Cricetulus griseus I79_022275 procollagen-proline 3-dioxygenase

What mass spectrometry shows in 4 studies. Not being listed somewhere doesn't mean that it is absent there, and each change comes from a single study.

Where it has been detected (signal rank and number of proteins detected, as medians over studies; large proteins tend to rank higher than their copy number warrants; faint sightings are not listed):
CHO-K1GS cells — no. 420 of 4700 (1 study)
CHO-K1 cells — no. 680 of 4400 (3 studies, 480 to 1700)

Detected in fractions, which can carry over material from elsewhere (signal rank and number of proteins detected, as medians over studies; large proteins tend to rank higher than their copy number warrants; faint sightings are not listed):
CHO cells, subcellular fractions pooled — no. 800 of 4600 (1 study)